Homo sapiens cDNA FLJ16146 fis, clone BRAMY2040159, highly similar to Homo sapiens MRIP-1 mRNA (Q6ZNF7)

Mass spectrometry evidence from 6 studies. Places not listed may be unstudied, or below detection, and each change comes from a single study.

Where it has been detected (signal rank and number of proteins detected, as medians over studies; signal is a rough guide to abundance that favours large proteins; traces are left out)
• KCNR cells	no. 2200 of 8700 (1 study)
• MAST109 cells	no. 2700 of 8700 (1 study)
• Mast97 cells	no. 3400 of 8700 (1 study)
• MCF7 cells	no. 4000 of 8300 (1 study)
• organotypic epidermis	no. 4200 of 6700 (1 study)
• GAMG cells	no. 4500 of 7400 (1 study)
• A549 cells	no. 4800 of 8200 (1 study)
• HaCaT cells	no. 5100 of 8400 (1 study)
• U-87 MG cells	no. 4800 of 7400 (1 study)
• SEM cells	no. 5100 of 8100 (1 study)
• RKO cells	no. 4900 of 7400 (1 study)
• HEK293 cells	no. 5300 of 8200 (1 study)
• HepG2 cells	no. 5300 of 7800 (1 study)
• HMC3 cells	no. 5400 of 8200 (1 study)

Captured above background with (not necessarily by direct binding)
• galectin-9 IP vs isotype IgG IP [anti-galectin-9 immunoprecipitates from human monocyte-derived dendritic cells vs anti-IgG isotype control immunoprecipitates from human monocyte-derived dendritic cells]: quantified only in Gal9 IP (n=3)